== Protein abundance in Streptomyces albidoflavus Del14 heterologous host cells (rows 1–190 of 381) ==

Negamycin is a translation-inhibiting antibiotic with an unusual hydrazide N–N bond, made naturally by the actinomycete Kitasatospora purpeofusca. To locate its biosynthetic genes, candidate genes from the producer were introduced into Streptomyces albidoflavus Del14, a host strain from which its own natural-product gene clusters have been removed so that foreign pathways can be expressed against a clean background. Whole-cell lysates of host cultures with and without the introduced negamycin genes were analysed together here.

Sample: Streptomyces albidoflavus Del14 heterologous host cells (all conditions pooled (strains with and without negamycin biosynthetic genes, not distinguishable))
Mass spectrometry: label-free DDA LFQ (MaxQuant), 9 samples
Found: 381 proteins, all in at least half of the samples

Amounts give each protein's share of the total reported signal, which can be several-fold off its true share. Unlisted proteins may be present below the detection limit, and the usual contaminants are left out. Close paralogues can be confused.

CP004370.1_prot_AGI91240.1_4832 – Glyceraldehyde-3-phosphate dehydrogenase: 38000 ppm
CP004370.1_prot_AGI88788.1_2380 – Tellurium resistance protein TerD: 25000 ppm
CP004370.1_prot_AGI91006.1_4598 – Glutamine synthetase type I: 25000 ppm
CP004370.1_prot_AGI89591.1_3183 – Phosphate ABC transporter, periplasmic phosphate-binding protein PstS: 22000 ppm
CP004370.1_prot_AGI91224.1_4816 – Glycerophosphoryl diester phosphodiesterase: 18000 ppm
CP004370.1_prot_AGI89453.1_3045 – Twin-arginine translocation pathway signal: 18000 ppm
CP004370.1_prot_AGI90074.1_3666 – 50S ribosomal protein L14: 18000 ppm
CP004370.1_prot_AGI91024.1_4616 – Dihydrolipoyl dehydrogenase: 17000 ppm
CP004370.1_prot_AGI90047.1_3639 – DNA-directed RNA polymerase beta subunit: 16000 ppm
CP004370.1_prot_AGI88086.1_1678 – Peptide transport system secreted peptide-binding protein: 15000 ppm
CP004370.1_prot_AGI90563.1_4155 – Citrate synthase (si): 12000 ppm
CP004370.1_prot_AGI90066.1_3658 – 50S ribosomal protein L23: 12000 ppm
CP004370.1_prot_AGI91657.1_5249 – 30S ribosomal protein S4: 11000 ppm
CP004370.1_prot_AGI88690.1_2282 – Hypothetical protein: 11000 ppm
CP004370.1_prot_AGI90075.1_3667 – 50S ribosomal protein L24: 11000 ppm
CP004370.1_prot_AGI90069.1_3661 – 50S ribosomal protein L22: 11000 ppm
KPUR_ATCC21470_08078: 11000 ppm
CP004370.1_prot_AGI88765.1_2357 – Heat shock protein 60 family chaperone GroEL: 10000 ppm
CP004370.1_prot_AGI87933.1_1525 – Nickel-dependent superoxide dismutase: 9700 ppm, found in 5 of 9
CP004370.1_prot_AGI90270.1_3862 – Succinate dehydrogenase hydrophobic membrane anchor protein: 9500 ppm
CP004370.1_prot_AGI90079.1_3671 – 50S ribosomal protein L6: 9100 ppm
KPUR_ATCC21470_08077: 9000 ppm
CP004370.1_prot_AGI90065.1_3657 – 50S ribosomal protein L4: 9000 ppm
CP004370.1_prot_AGI90134.1_3726 – Heat shock protein 60 family co-chaperone GroES: 8500 ppm
CP004370.1_prot_AGI90092.1_3684 – 50S ribosomal protein L17: 8300 ppm
CP004370.1_prot_AGI90095.1_3687 – 50S ribosomal protein L13: 8200 ppm
CP004370.1_prot_AGI87611.1_1203 – 30S ribosomal protein S16: 8100 ppm
CP004370.1_prot_AGI87179.1_771 – Aconitate hydratase: 7700 ppm
CP004370.1_prot_AGI90076.1_3668 – 50S ribosomal protein L5: 7700 ppm
CP004370.1_prot_AGI87526.1_1118 – 30S ribosomal protein S15: 7600 ppm
CP004370.1_prot_AGI90070.1_3662 – 30S ribosomal protein S3: 7600 ppm
CP004370.1_prot_AGI90064.1_3656 – 50S ribosomal protein L3: 7500 ppm
CP004370.1_prot_AGI90080.1_3672 – 50S ribosomal protein L18: 7200 ppm
CP004370.1_prot_AGI90081.1_3673 – 30S ribosomal protein S5: 7200 ppm
CP004370.1_prot_AGI87607.1_1199 – 50S ribosomal protein L19: 7200 ppm
CP004370.1_prot_AGI87594.1_1186 – 30S ribosomal protein S2: 7200 ppm
CP004370.1_prot_AGI90056.1_3648 – 30S ribosomal protein S7: 7100 ppm
CP004370.1_prot_AGI90096.1_3688 – 30S ribosomal protein S9: 6700 ppm
KPUR_ATCC21470_08076: 6600 ppm
CP004370.1_prot_AGI90852.1_4444 – Tellurium resistance protein TerD: 6500 ppm
CP004370.1_prot_AGI90271.1_3863 – Succinate dehydrogenase, cytochrome b556 subunit: 6300 ppm
CP004370.1_prot_AGI91047.1_4639 – Cytochrome c oxidase subunit I: 6200 ppm
KPUR_ATCC21470_08079: 6200 ppm
CP004370.1_prot_AGI90068.1_3660 – 30S ribosomal protein S19: 6200 ppm
CP004370.1_prot_AGI88941.1_2533 – Phosphate transport system regulatory protein PhoU: 6200 ppm
CP004370.1_prot_AGI90055.1_3647 – 30S ribosomal protein S12: 6100 ppm
CP004370.1_prot_AGI91547.1_5139 – 50S ribosomal protein L20: 6000 ppm
CP004370.1_prot_AGI90641.1_4233 – superoxide dismutase: 5800 ppm
CP004370.1_prot_AGI91286.1_4878 – Secreted protein: 5800 ppm
CP004370.1_prot_AGI90673.1_4265 – 50S ribosomal protein L27: 5800 ppm
CP004370.1_prot_AGI88382.1_1974 – Enolase: 5600 ppm
CP004370.1_prot_AGI90083.1_3675 – 50S ribosomal protein L15: 5400 ppm
CP004370.1_prot_AGI87482.1_1074 – Glutamate binding protein: 5400 ppm
CP004370.1_prot_AGI90073.1_3665 – 30S ribosomal protein S17: 5300 ppm
CP004370.1_prot_AGI90672.1_4264 – 50S ribosomal protein L21: 5200 ppm
CP004370.1_prot_AGI89653.1_3245 – Secreted 5-nucleotidase: 4900 ppm
CP004370.1_prot_AGI87707.1_1299 – D-3-phosphoglycerate dehydrogenase: 4600 ppm
CP004370.1_prot_AGI91025.1_4617 – Cytosol aminopeptidase: 4600 ppm
CP004370.1_prot_AGI91054.1_4646 – Ubiquinol-cytochrome c reductase cytochrome b subunit: 4600 ppm
CP004370.1_prot_AGI90269.1_3861 – Succinate dehydrogenase or fumarate reductase, flavoprotein subunit: 4600 ppm
CP004370.1_prot_AGI91046.1_4638 – Cytochrome c oxidase subunit 2: 4500 ppm
CP004370.1_prot_AGI89323.1_2915 – 30S ribosomal protein S18 2: 4500 ppm
CP004370.1_prot_AGI87882.1_1474 – Hypothetical protein: 4500 ppm
CP004370.1_prot_AGI90067.1_3659 – 50S ribosomal protein L2: 4300 ppm
CP004370.1_prot_AGI91023.1_4615 – Dihydrolipoamide succinyltransferase: 4300 ppm
CP004370.1_prot_AGI89324.1_2916 – Single-stranded DNA-binding protein 1: 4200 ppm, found in 7 of 9
CP004370.1_prot_AGI91684.1_5276 – S-adenosylmethionine synthetase: 4100 ppm
CP004370.1_prot_AGI88329.1_1921 – Butyryl-CoA dehydrogenase: 4100 ppm
CP004370.1_prot_AGI90089.1_3681 – 30S ribosomal protein S13: 4000 ppm
CP004370.1_prot_AGI88921.1_2513 – Sugar ABC transporter, ATP-binding protein: 4000 ppm
CP004370.1_prot_AGI90071.1_3663 – 50S ribosomal protein L16: 3900 ppm
CP004370.1_prot_AGI90091.1_3683 – DNA-directed RNA polymerase alpha subunit: 3900 ppm
CP004370.1_prot_AGI90135.1_3727 – Heat shock protein 60 family chaperone GroEL: 3900 ppm
CP004370.1_prot_AGI90048.1_3640 – DNA-directed RNA polymerase beta subunit: 3900 ppm
CP004370.1_prot_AGI90078.1_3670 – 30S ribosomal protein S8: 3800 ppm
CP004370.1_prot_AGI87750.1_1342 – Serine hydroxymethyltransferase: 3700 ppm
CP004370.1_prot_AGI91567.1_5159 – Isocitrate dehydrogenase: 3700 ppm
CP004370.1_prot_AGI90106.1_3698 – Glyceraldehyde 3-phosphate dehydrogenase: 3600 ppm
CP004370.1_prot_AGI90090.1_3682 – 30S ribosomal protein S11: 3600 ppm
CP004370.1_prot_AGI87079.1_671 – Dihydrolipoyl dehydrogenase: 3400 ppm
CP004370.1_prot_AGI90635.1_4227 – Serine protease: 3400 ppm
CP004370.1_prot_AGI91196.1_4788 – Branched chain amino acid binding protein: 3300 ppm
CP004370.1_prot_AGI91329.1_4921 – Enoyl-: 3200 ppm
CP004370.1_prot_AGI87517.1_1109 – Beta-lactamase domain protein: 3100 ppm
CP004370.1_prot_AGI90063.1_3655 – 30S ribosomal protein S10: 3100 ppm
CP004370.1_prot_AGI90675.1_4267 – Phosphatidylglycerophosphate synthase: 3100 ppm, found in 8 of 9
CP004370.1_prot_AGI90212.1_3804 – Malate dehydrogenase: 3100 ppm
CP004370.1_prot_AGI90349.1_3941 – flavoprotein disulfide reductase: 3000 ppm
CP004370.1_prot_AGI87636.1_1228 – 50S ribosomal protein L28-1: 3000 ppm
CP004370.1_prot_AGI87525.1_1117 – Polyribonucleotide nucleotidyltransferase: 3000 ppm
CP004370.1_prot_AGI87841.1_1433 – 3-hydroxybutyryl-CoA dehydrogenase: 2900 ppm
CP004370.1_prot_AGI89981.1_3573 – NADH-ubiquinone oxidoreductase chain M: 2800 ppm
CP004370.1_prot_AGI91204.1_4796 – SSU ribosomal protein S1p: 2700 ppm
CP004370.1_prot_AGI87799.1_1391 – Pyruvate kinase: 2700 ppm
CP004370.1_prot_AGI90849.1_4441 – Pyruvate dehydrogenase E1 component: 2700 ppm
CP004370.1_prot_AGI90072.1_3664 – 50S ribosomal protein L29: 2700 ppm
CP004370.1_prot_AGI87744.1_1336 – Dipeptide-binding ABC transporter, periplasmic substrate-binding component: 2700 ppm
CP004370.1_prot_AGI88286.1_1878 – Adenosylhomocysteinase: 2600 ppm
CP004370.1_prot_AGI89070.1_2662 – Anti-anti-sigma factor BldG: 2600 ppm, found in 7 of 9
CP004370.1_prot_AGI89424.1_3016 – M18 family aminopeptidase 2: 2600 ppm
CP004370.1_prot_AGI87157.1_749 – Chlorite dismutase: 2400 ppm
CP004370.1_prot_AGI90268.1_3860 – Succinate dehydrogenase iron-sulfur protein: 2400 ppm
CP004370.1_prot_AGI90082.1_3674 – 50S ribosomal protein L30: 2300 ppm
CP004370.1_prot_AGI90142.1_3734 – Inosine-5-monophosphate dehydrogenase: 2300 ppm
CP004370.1_prot_AGI89553.1_3145 – Adenylosuccinate synthetase: 2300 ppm
CP004370.1_prot_AGI91053.1_4645 – Ubiquinol-cytochrome c reductase iron-sulfur Rieske subunit: 2300 ppm
CP004370.1_prot_AGI90200.1_3792 – Succinyl-CoA ligase: 2200 ppm
CP004370.1_prot_AGI90853.1_4445 – Tellurium resistance protein TerD: 2200 ppm
CP004370.1_prot_AGI89825.1_3417 – ATP-dependent Clp protease, ATP-binding subunit ClpC / Negative regulator of genetic competence clcC/mecB: 2100 ppm
CP004370.1_prot_AGI87852.1_1444 – ATP synthase alpha chain: 2100 ppm
CP004370.1_prot_AGI87911.1_1503 – Alpha-ketoglutarate decarboxylase: 2100 ppm
CP004370.1_prot_AGI87174.1_766 – Xylose binding protein: 2000 ppm
CP004370.1_prot_AGI87166.1_758 – Fatty acid oxidation complex alpha-subunit: 2000 ppm
CP004370.1_prot_AGI87563.1_1155 – 4-aminobutyrate aminotransferase: 2000 ppm
CP004370.1_prot_AGI91645.1_5237 – Secreted protein: 2000 ppm
CP004370.1_prot_AGI90084.1_3676 – Preprotein translocase secY subunit: 2000 ppm
CP004370.1_prot_AGI89358.1_2950 – DNA gyrase subunit A: 1900 ppm
CP004370.1_prot_AGI90033.1_3625 – 50S ribosomal protein L33 2: 1900 ppm, found in 7 of 9
CP004370.1_prot_AGI89599.1_3191 – NADP-specific glutamate dehydrogenase: 1900 ppm
CP004370.1_prot_AGI86890.1_482 – N-carbamoylputrescine amidase / Omegaamidase (Nit2-like protein): 1900 ppm
CP004370.1_prot_AGI90556.1_4148 – Agmatinase: 1900 ppm
CP004370.1_prot_AGI90058.1_3650 – Elongation factor Tu 1: 1900 ppm
CP004370.1_prot_AGI87942.1_1534 – Nucleotide-binding protein: 1900 ppm
CP004370.1_prot_AGI89428.1_3020 – Acyl-CoA dehydrogenase: 1800 ppm
CP004370.1_prot_AGI90966.1_4558 – Extracellular solute-binding protein: 1800 ppm
CP004370.1_prot_AGI91347.1_4939 – Band 7 protein: 1800 ppm
CP004370.1_prot_AGI88437.1_2029 – Ribose-phosphate pyrophosphokinase: 1700 ppm
CP004370.1_prot_AGI91044.1_4636 – Carbohydrate kinase: 1700 ppm
CP004370.1_prot_AGI89974.1_3566 – NADH-quinone oxidoreductase, F subunit: 1700 ppm
CP004370.1_prot_AGI91241.1_4833 – Phosphoglycerate kinase: 1600 ppm, found in 8 of 9
CP004370.1_prot_AGI87863.1_1455 – 50S ribosomal protein L31: 1600 ppm
CP004370.1_prot_AGI87850.1_1442 – ATP synthase beta chain: 1600 ppm
CP004370.1_prot_AGI89465.1_3057 – Iron-sulfur-binding reductase: 1600 ppm
CP004370.1_prot_AGI88059.1_1651 – 4Fe-4S ferredoxin, iron-sulfur binding protein: 1600 ppm
CP004370.1_prot_AGI89538.1_3130 – Fructose-bisphosphate aldolase class II: 1600 ppm
CP004370.1_prot_AGI88045.1_1637 – Enoyl-CoA hydratase: 1600 ppm
CP004370.1_prot_AGI90953.1_4545 – Glutamine synthetase type I: 1600 ppm
CP004370.1_prot_AGI89975.1_3567 – NADH-ubiquinone oxidoreductase chain G: 1600 ppm, found in 7 of 9
CP004370.1_prot_AGI91148.1_4740 – Imidazoleglycerol-phosphate dehydratase: 1500 ppm, found in 6 of 9
CP004370.1_prot_AGI91437.1_5029 – MaoC domain-containing protein dehydratase: 1500 ppm
CP004370.1_prot_AGI88445.1_2037 – Phosphoenolpyruvate carboxylase: 1500 ppm
CP004370.1_prot_AGI90633.1_4225 – Aminopeptidase N: 1500 ppm
CP004370.1_prot_AGI90043.1_3635 – 50S ribosomal protein L1: 1500 ppm, found in 7 of 9
CP004370.1_prot_AGI90372.1_3964 – Cystathionine gamma-lyase: 1400 ppm
CP004370.1_prot_AGI87629.1_1221 – 50S ribosomal protein L32: 1400 ppm, found in 5 of 9
CP004370.1_prot_AGI88365.1_1957 – 3-ketoacyl-CoA thiolase @ Acetyl-CoA acetyltransferase: 1400 ppm
CP004370.1_prot_AGI88988.1_2580 – Urocanate hydratase: 1400 ppm
CP004370.1_prot_AGI89413.1_3005 – Branched-chain alpha-keto acid dehydrogenase subunit E2: 1300 ppm
CP004370.1_prot_AGI90057.1_3649 – Elongation factor G: 1300 ppm
CP004370.1_prot_AGI91677.1_5269 – Carbamoyl-phosphate synthase large chain: 1300 ppm, found in 6 of 9
CP004370.1_prot_AGI88020.1_1612 – ATP-binding protein: 1300 ppm, found in 8 of 9
CP004370.1_prot_AGI91772.1_5364 – Glycine dehydrogenase: 1300 ppm
CP004370.1_prot_AGI89982.1_3574 – NADH-ubiquinone oxidoreductase chain N: 1300 ppm
CP004370.1_prot_AGI87827.1_1419 – 3-ketoacyl-CoA thiolase @ Acetyl-CoA acetyltransferase: 1300 ppm
CP004370.1_prot_AGI87244.1_836 – LuxR family two-component system response regulator: 1300 ppm
CP004370.1_prot_AGI91317.1_4909 – protease: 1300 ppm
CP004370.1_prot_AGI91484.1_5076 – Glycerol kinase 2: 1300 ppm
CP004370.1_prot_AGI91249.1_4841 – Transaldolase: 1300 ppm
CP004370.1_prot_AGI91639.1_5231 – Pyridoxal biosynthesis lyase pdxS: 1200 ppm
CP004370.1_prot_AGI87617.1_1209 – Nitrogen regulatory protein P-II: 1200 ppm, found in 6 of 9
CP004370.1_prot_AGI86703.1_295 – Fatty acid oxidative multifunctional enzyme: 1200 ppm
CP004370.1_prot_AGI89588.1_3180 – Phosphate transport ATP-binding protein PstB: 1200 ppm
CP004370.1_prot_AGI90661.1_4253 – Nucleoside diphosphate kinase: 1200 ppm
CP004370.1_prot_AGI90658.1_4250 – Valyl-tRNA synthetase: 1200 ppm, found in 8 of 9
CP004370.1_prot_AGI89907.1_3499 – Transcriptional regulator, AsnC family: 1100 ppm, found in 8 of 9
CP004370.1_prot_AGI90989.1_4581 – Cobaltochelatase: 1100 ppm
CP004370.1_prot_AGI90087.1_3679 – Translation initiation factor IF-1 1: 1100 ppm, found in 5 of 9
CP004370.1_prot_AGI91598.1_5190 – Glycerophosphoryl diester phosphodiesterase: 1100 ppm
CP004370.1_prot_AGI87161.1_753 – Uroporphyrinogen decarboxylase: 1100 ppm, found in 7 of 9
CP004370.1_prot_AGI91245.1_4837 – Glucose-6-phosphate isomerase: 1100 ppm
CP004370.1_prot_AGI87483.1_1075 – Glutamate transporter permease: 1100 ppm, found in 8 of 9
CP004370.1_prot_AGI87518.1_1110 – Dihydrodipicolinate synthase: 1100 ppm
CP004370.1_prot_AGI91546.1_5138 – 50S ribosomal protein L35: 1100 ppm
CP004370.1_prot_AGI89322.1_2914 – 50S ribosomal protein L9: 1100 ppm, found in 6 of 9
CP004370.1_prot_AGI91798.1_5390 – 3-oxoacyl-: 1100 ppm
CP004370.1_prot_AGI87981.1_1573 – Catalase: 1100 ppm, found in 8 of 9
CP004370.1_prot_AGI91062.1_4654 – AsnC family transcriptional regulator: 1100 ppm, found in 7 of 9
CP004370.1_prot_AGI88085.1_1677 – Dipeptide transport system permease protein DppB: 1000 ppm
CP004370.1_prot_AGI88044.1_1636 – Hypothetical protein: 1000 ppm, found in 6 of 9
CP004370.1_prot_AGI89260.1_2852 – Xaa-Pro aminopeptidase: 1000 ppm
CP004370.1_prot_AGI91467.1_5059 – Peptidase family M20/M25/M40 protein: 1000 ppm
CP004370.1_prot_AGI86818.1_410 – ATP/GTP-binding protein: 1000 ppm, found in 7 of 9
CP004370.1_prot_AGI91076.1_4668 – Glucokinase, ROK family: 1000 ppm, found in 8 of 9
CP004370.1_prot_AGI89341.1_2933 – Thioredoxin reductase: 1000 ppm
CP004370.1_prot_AGI90199.1_3791 – Succinyl-CoA ligase: 1000 ppm, found in 8 of 9
CP004370.1_prot_AGI91198.1_4790 – Thioesterase superfamily protein: 1000 ppm
CP004370.1_prot_AGI90297.1_3889 – N-acetylneuraminate synthase: 1000 ppm
CP004370.1_prot_AGI91503.1_5095 – Pup--protein ligase: 1000 ppm
CP004370.1_prot_AGI89092.1_2684 – Transcriptional regulator, Crp/Fnr family: 990 ppm
CP004370.1_prot_AGI87856.1_1448 – ATP synthase A chain: 980 ppm

Ribosomal proteins, glycolytic and citric acid cycle enzymes such as glyceraldehyde-3-phosphate dehydrogenase, citrate synthase and aconitase, and the GroEL/GroES chaperonin dominate the top, as expected for actively growing bacterial cells. Several Kitasatospora purpeofusca proteins encoded by the introduced genes (KPUR identifiers) rank among the abundant ones. Values are shares of the total protein signal, not amounts. Because the material pools strains with and without these genes, the shares of those proteins are diluted and do not show their level in the strains that carry them.